Bacteroides thetaiotaomicron lysS – Lysine--tRNA ligase [Q8A5W4]

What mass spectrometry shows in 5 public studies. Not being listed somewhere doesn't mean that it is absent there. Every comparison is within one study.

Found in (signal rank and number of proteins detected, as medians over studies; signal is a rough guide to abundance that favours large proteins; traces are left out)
cultured cells  #230 of 1900 (4 studies, 89 to 390)
cultured cells (Bacteroides thetaiotaomicron with Agathobacter rectalis)  #270 of 2000 (1 study)

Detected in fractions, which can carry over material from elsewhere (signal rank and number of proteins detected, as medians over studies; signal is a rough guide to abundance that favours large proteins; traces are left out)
cultured cells, membranes  #540 of 3200 (1 study)

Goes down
egg-white protein vs glucose as sole carbon source, in Bacteroides thetaiotaomicron VPI-5482 cultures in minimal medium: 1.6x (n=3)
mucin vs glucose as sole carbon source, in Bacteroides thetaiotaomicron VPI-5482 cultures in minimal medium: 1.7x (n=3)
soy protein vs glucose as sole carbon source, in Bacteroides thetaiotaomicron VPI-5482 cultures in minimal medium: 1.6x (n=3)